Title: LOC123087593 (Nascent polypeptide-associated complex subunit beta), Triticum aestivum

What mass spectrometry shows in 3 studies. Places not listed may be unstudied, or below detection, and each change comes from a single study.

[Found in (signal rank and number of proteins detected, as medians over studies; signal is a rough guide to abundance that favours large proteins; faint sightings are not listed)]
- leaf  no. 780 of 4100 (1 study)
- root  no. 1000 of 6100 (1 study)
- sourdough bread (microbial community with Triticum aestivum)  no. 970 of 1800 (1 study)
- wheat flour  no. 1100 of 1900 (1 study)
- sourdough (microbial community with Triticum aestivum)  no. 1500 of 2500 (1 study)